== non-specific serine/threonine protein kinase (LRRK2), Sus scrofa [F1SHN7] ==

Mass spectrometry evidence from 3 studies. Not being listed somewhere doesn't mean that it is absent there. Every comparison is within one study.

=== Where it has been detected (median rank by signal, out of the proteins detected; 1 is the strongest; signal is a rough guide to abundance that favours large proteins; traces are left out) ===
* ileal contents | rank 110 of 270 (1 study)
* lung | rank 4200 of 6100 (1 study)
* pancreatic ductal organoids | rank 5300 of 8300 (1 study)